# OsI_05840 (26S proteasome non-ATPase regulatory subunit 2 homolog) in Oryza sativa [B8AHQ9]

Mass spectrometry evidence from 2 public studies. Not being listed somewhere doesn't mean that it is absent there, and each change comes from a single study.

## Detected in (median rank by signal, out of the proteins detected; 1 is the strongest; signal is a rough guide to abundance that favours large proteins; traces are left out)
- leaf: rank 4700 of 10000 (1 study)

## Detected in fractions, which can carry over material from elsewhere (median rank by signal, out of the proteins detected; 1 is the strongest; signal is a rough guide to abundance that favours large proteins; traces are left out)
- leaf, plasma membrane: rank 53 of 2000 (1 study)
- leaf sheath, plasma membrane: rank 200 of 1900 (1 study)
- etiolated seedling, plasma membrane: rank 210 of 1500 (1 study)